== NUP82 (Nucleoporin NUP82), Chaetomium thermophilum [G0S4F3] ==

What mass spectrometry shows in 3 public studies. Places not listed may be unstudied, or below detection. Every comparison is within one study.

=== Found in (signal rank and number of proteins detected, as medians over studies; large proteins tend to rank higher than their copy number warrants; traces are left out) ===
cultured cells	no. 2200 of 5000 (1 study)
mycelium	no. 2200 of 3700 (1 study)

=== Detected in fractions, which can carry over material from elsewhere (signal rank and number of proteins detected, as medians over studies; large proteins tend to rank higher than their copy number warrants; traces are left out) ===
cultured cells, high-molecular-weight SEC fractions	no. 580 of 3000 (1 study)